**fusA – Elongation factor G in Clostridioides difficile [Q18CF4]**

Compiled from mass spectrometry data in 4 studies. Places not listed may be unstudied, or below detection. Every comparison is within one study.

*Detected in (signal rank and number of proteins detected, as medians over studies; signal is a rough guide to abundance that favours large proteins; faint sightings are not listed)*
• cultured cells (Clostridioides difficile with Agathobacter rectalis)  no. 12 of 1700 (1 study)
• spores  no. 30 of 1100 (1 study)
• cultured cells  no. 38 of 1600 (3 studies, 25 to 57)

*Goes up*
• co-culture with Agathobacter rectalis vs mono-culture — Clostridioides difficile 630 grown anaerobically in mGAM medium — 1.8× (n=4)